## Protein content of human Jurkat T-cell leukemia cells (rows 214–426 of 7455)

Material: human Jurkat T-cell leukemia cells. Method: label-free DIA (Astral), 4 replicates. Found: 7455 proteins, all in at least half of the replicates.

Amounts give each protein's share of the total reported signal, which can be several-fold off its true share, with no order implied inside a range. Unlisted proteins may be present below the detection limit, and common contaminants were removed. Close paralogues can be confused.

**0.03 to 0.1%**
Alanine--tRNA ligase, cytoplasmic (AARS1); ATP-binding cassette sub-family E member 1 (ABCE1); Acetyl-CoA acetyltransferase, cytosolic (ACAT2); Cytosolic acyl coenzyme A thioester hydrolase (ACOT7); Acidic leucine-rich nuclear phosphoprotein 32 family member A (ANP32A); Annexin A2 (ANXA2/ANXA2P2); Bifunctional purine biosynthesis protein ATIC (ATIC); ATP synthase F(1) complex subunit gamma, mitochondrial (ATP5F1C); Transcription factor BTF3 (BTF3); eIF5-mimic protein 1 (BZW2); Calcyclin-binding protein (CACYBP); Adenylyl cyclase-associated protein 1 (CAP1); Macrophage-capping protein (CAPG); Caprin-1 (CAPRIN1); F-actin-capping protein subunit alpha-1 (CAPZA1).
F-actin-capping protein subunit beta (CAPZB); Calcium-regulated heat-stable protein 1 (CARHSP1); Histone-arginine methyltransferase CARM1 (CARM1); Chromobox protein homolog 3 (CBX3); Coiled-coil domain-containing protein 124 (CCDC124); Cyclin-dependent kinase 1 (CDK1); Cyclin-dependent kinase 6 (CDK6); Cysteine and histidine-rich domain-containing protein 1 (CHORDC1); Chloride intracellular channel protein 1 (CLIC1); Clathrin heavy chain 1 (CLTC); Cytosolic non-specific dipeptidase (CNDP2); Coactosin-like protein (COTL1); Cytochrome c oxidase subunit 4 isoform 1, mitochondrial (COX4I1); Cysteine-rich protein 1 (CRIP1); Rootletin (CROCC).
Citrate synthase, mitochondrial (CS); Cystatin-B (CSTB); Aspartate--tRNA ligase, cytoplasmic (DARS1); Nucleolar RNA helicase 2 (DDX21); ATP-dependent RNA helicase DDX39A (DDX39A); ATP-dependent RNA helicase DHX15 (DHX15); DnaJ homolog subfamily A member 1 (DNAJA1); DnaJ homolog subfamily C member 8 (DNAJC8); Deoxyuridine 5'-triphosphate nucleotidohydrolase, mitochondrial (DUT); Delta(3,5)-Delta(2,4)-dienoyl-CoA isomerase, mitochondrial (ECH1); Eukaryotic translation initiation factor 2 subunit 1 (EIF2S1); Eukaryotic translation initiation factor 2 subunit 2 (EIF2S2); Eukaryotic translation initiation factor 3 subunit D (EIF3D); Eukaryotic translation initiation factor 3 subunit F (EIF3F); Eukaryotic translation initiation factor 3 subunit G (EIF3G).
Eukaryotic translation initiation factor 3 subunit I (EIF3I); Eukaryotic initiation factor 4A-III (EIF4A3); ELAV-like protein 1 (ELAVL1); Bifunctional glutamate/proline--tRNA ligase (EPRS1); S-formylglutathione hydrolase (ESD); Fatty acid-binding protein 5 (FABP5); Fatty acid synthase (FASN); rRNA 2'-O-methyltransferase fibrillarin (FBL); Flap endonuclease 1 (FEN1); Fermitin family homolog 3 (FERMT3); Fumarate hydratase, mitochondrial (FH); Peptidyl-prolyl cis-trans isomerase FKBP1A (FKBP1A); Peptidyl-prolyl cis-trans isomerase FKBP4 (FKBP4); Filamin-A (FLNA); Far upstream element-binding protein 1 (FUBP1).
Ras GTPase-activating protein-binding protein 1 (G3BP1); Glucose-6-phosphate 1-dehydrogenase (G6PD); Gamma-aminobutyric acid receptor-associated protein-like 2 (GABARAPL2); Trifunctional purine biosynthetic protein adenosine-3 (GART); Glutamate dehydrogenase 1, mitochondrial (GLUD1); Aspartate aminotransferase, mitochondrial (GOT2); Eukaryotic peptide chain release factor GTP-binding subunit ERF3A (GSPT1/GSPT2); Non-histone chromosomal protein HMG-14 (HMGN1); Heterogeneous nuclear ribonucleoprotein A0 (HNRNPA0); Heterogeneous nuclear ribonucleoprotein A/B (HNRNPAB); Heterogeneous nuclear ribonucleoproteins C1/C2 (HNRNPC); Heterogeneous nuclear ribonucleoprotein D-like (HNRNPDL); Heterogeneous nuclear ribonucleoprotein F (HNRNPF); Heterogeneous nuclear ribonucleoprotein H (HNRNPH1); Heterogeneous nuclear ribonucleoprotein H3 (HNRNPH3).
Heterogeneous nuclear ribonucleoprotein R (HNRNPR); Endoplasmin (HSP90B1); Interleukin enhancer-binding factor 2 (ILF2); Interleukin enhancer-binding factor 3 (ILF3); Importin-5 (IPO5); Ras GTPase-activating-like protein IQGAP1 (IQGAP1); Lysine--tRNA ligase (KARS1); KH domain-containing, RNA-binding, signal transduction-associated protein 1 (KHDRBS1); Importin subunit beta-1 (KPNB1); Leucine-rich repeat-containing protein 59 (LRRC59); Core histone macro-H2A.1 (MACROH2A1); Melanoma-associated antigen 4 (MAGEA4); Microtubule-associated protein RP/EB family member 1 (MAPRE1); S-adenosylmethionine synthase isoform type-2 (MAT2A); DNA replication licensing factor MCM2 (MCM2).
DNA replication licensing factor MCM3 (MCM3); DNA replication licensing factor MCM5 (MCM5); DNA replication licensing factor MCM6 (MCM6); DNA replication licensing factor MCM7 (MCM7); Macrophage migration inhibitory factor (MIF); Cytochrome c oxidase subunit 2 (MT-CO2); C-1-tetrahydrofolate synthase, cytoplasmic (MTHFD1); Myosin regulatory light chain 12B (MYL12B/MYL12A); Myosin light polypeptide 6 (MYL6); Myosin regulatory light polypeptide 9 (MYL9/MYL12B/MYL12A); Nascent polypeptide-associated complex subunit alpha, muscle-specific form (NACA); Nucleosome assembly protein 1-like 4 (NAP1L4); Asparagine--tRNA ligase, cytoplasmic (NARS1); Ubiquitin-like protein NEDD8 (NEDD8); Nucleolar protein 56 (NOP56).
Cleavage and polyadenylation specificity factor subunit 5 (NUDT21); Protein disulfide-isomerase (P4HB); Polyadenylate-binding protein 1 (PABPC1/PABPC3); Polyadenylate-binding protein 1-like (PABPC1L/PABPC1/PABPC5); Parkinson disease protein 7 (PARK7); Poly [ADP-ribose] polymerase 1 (PARP1); Poly(rC)-binding protein 1 (PCBP1); Poly(rC)-binding protein 2 (PCBP2); Protein disulfide-isomerase A6 (PDIA6); ATP-dependent 6-phosphofructokinase, platelet type (PFKP); Phosphoglycerate mutase 1 (PGAM1); Prohibitin 1 (PHB1); Prohibitin-2 (PHB2); 1-phosphatidylinositol 4,5-bisphosphate phosphodiesterase gamma-1 (PLCG1); Purine nucleoside phosphorylase (PNP).
DNA polymerase delta catalytic subunit (POLD1); Inorganic pyrophosphatase (PPA1); Peptidyl-prolyl cis-trans isomerase B (PPIB); Serine/threonine-protein phosphatase PP1-beta catalytic subunit (PPP1CB/PPP1CA/PPP1CC); Serine/threonine-protein phosphatase 2A catalytic subunit alpha isoform (PPP2CA/PPP2CB); Serine/threonine-protein phosphatase 2A 65 kDa regulatory subunit A alpha isoform (PPP2R1A); Thioredoxin-dependent peroxide reductase, mitochondrial (PRDX3); Peroxiredoxin-6 (PRDX6); cAMP-dependent protein kinase catalytic subunit beta (PRKACB/PRKACA); Glucosidase 2 subunit beta (PRKCSH); Pre-mRNA-processing factor 19 (PRPF19); Phosphoserine aminotransferase (PSAT1); Proteasome subunit alpha type-2 (PSMA2); Proteasome subunit alpha type-3 (PSMA3); Proteasome subunit alpha type-4 (PSMA4).
Proteasome subunit alpha type-5 (PSMA5); Proteasome subunit alpha type-6 (PSMA6); Proteasome subunit alpha type-7 (PSMA7); Proteasome subunit beta type-1 (PSMB1); Proteasome subunit beta type-2 (PSMB2); Proteasome subunit beta type-3 (PSMB3); Proteasome subunit beta type-5 (PSMB5); Proteasome subunit beta type-6 (PSMB6); Proteasome subunit beta type-7 (PSMB7); 26S proteasome regulatory subunit 4 (PSMC1); 26S proteasome non-ATPase regulatory subunit 11 (PSMD11); 26S proteasome non-ATPase regulatory subunit 2 (PSMD2); Proteasome activator complex subunit 1 (PSME1); Proteasome activator complex subunit 2 (PSME2); Polypyrimidine tract-binding protein 1 (PTBP1).
Ras-related protein Rab-10 (RAB10); Ras-related protein Rab-11B (RAB11B/RAB11A); Ras-related protein Rab-7a (RAB7A); Ras-related C3 botulinum toxin substrate 2 (RAC2); Ras-related protein Rap-1A (RAP1A/RAP1B/RAP1BL); Histone-binding protein RBBP7 (RBBP7/RBBP4); RNA-binding protein 14 (RBM14); Protein RCC2 (RCC2); E3 ubiquitin-protein ligase BRE1A (RNF20); Large ribosomal subunit protein uL15 (RPL27A); Large ribosomal subunit protein eL32 (RPL32); Large ribosomal subunit protein uL29 (RPL35); Large ribosomal subunit protein eL36 (RPL36); Large ribosomal subunit protein eL37 (RPL37); Large ribosomal subunit protein uL6 (RPL9).
Dolichyl-diphosphooligosaccharide--protein glycosyltransferase subunit 1 (RPN1); Small ribosomal subunit protein eS10 (RPS10); Small ribosomal subunit protein eS12 (RPS12); Small ribosomal subunit protein uS19 (RPS15); Small ribosomal subunit protein eS24 (RPS24); Small ribosomal subunit protein uS14 (RPS29); Small ribosomal subunit protein uS7 (RPS5); Ribosomal L1 domain-containing protein 1 (RSL1D1); SAP domain-containing ribonucleoprotein (SARNP); Protein transport protein Sec61 subunit alpha isoform 1 (SEC61A1/SEC61A2); Splicing factor 3B subunit 1 (SF3B1); Solute carrier family 25 member 3 (SLC25A3); ADP/ATP translocase 2 (SLC25A5); Amino acid transporter heavy chain SLC3A2 (SLC3A2); Staphylococcal nuclease domain-containing protein 1 (SND1).
U2 small nuclear ribonucleoprotein B'' (SNRPB2); Spectrin alpha chain, non-erythrocytic 1 (SPTAN1); Signal recognition particle 14 kDa protein (SRP14); Serine/arginine-rich splicing factor 1 (SRSF1); Serine/arginine-rich splicing factor 3 (SRSF3); Serine/arginine-rich splicing factor 6 (SRSF6); Serine/arginine-rich splicing factor 7 (SRSF7); Lupus La protein (SSB); FACT complex subunit SSRP1 (SSRP1); Putative protein FAM10A4 (ST13P4/ST13P5/ST13); Stress-induced-phosphoprotein 1 (STIP1); Serine-threonine kinase receptor-associated protein (STRAP); Small ubiquitin-related modifier 5 (SUMO1P1/SUMO1); FACT complex subunit SPT16 (SUPT16H); TATA-binding protein-associated factor 2N (TAF15).
Tubulin-specific chaperone A (TBCA); Mitochondrial import inner membrane translocase subunit TIM50 (TIMM50); Voltage-gated monoatomic cation channel TMEM109 (TMEM109); Tropomyosin alpha-4 chain (TPM4); Transformer-2 protein homolog beta (TRA2B); Transcription intermediary factor 1-beta (TRIM28); Tubulin alpha-8 chain (TUBA8/TUBA1C/TUBA3E/…); Tubulin beta-4B chain (TUBB4B); Tubulin beta-8 chain (TUBB8/TUBB8B/TUBB4A/…); Elongation factor Tu, mitochondrial (TUFM); Splicing factor U2AF 65 kDa subunit (U2AF2); Ubiquitin-conjugating enzyme E2 N (UBE2N/UBE2NL); Basic helix-loop-helix domain-containing protein USF3 (USF3); Vesicle-associated membrane protein-associated protein A (VAPA); Non-selective voltage-gated ion channel VDAC2 (VDAC2).
Tyrosine--tRNA ligase, cytoplasmic (YARS1); 14-3-3 protein theta (YWHAQ); Zinc finger E-box-binding homeobox 1 (ZEB1).